VITISV_001109 (glutathione transferase) in Vitis vinifera

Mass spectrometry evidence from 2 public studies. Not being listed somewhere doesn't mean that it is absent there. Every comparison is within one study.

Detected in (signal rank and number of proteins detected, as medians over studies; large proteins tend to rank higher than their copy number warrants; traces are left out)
- leaf petiole (Vitis vinifera with Grapevine red blotch virus): no. 600 of 4000 (1 study)
- leaf petiole: no. 630 of 3900 (1 study)
- berry skin (Vitis vinifera with Vitis berlandieri with Vitis riparia): no. 390 of 1000 (1 study)
- berry skin (Vitis vinifera with Vitis labrusca): no. 390 of 820 (1 study)
- berry skin: no. 550 of 1000 (1 study)
- leaf (Vitis vinifera with Grapevine red blotch virus): no. 2000 of 3000 (1 study)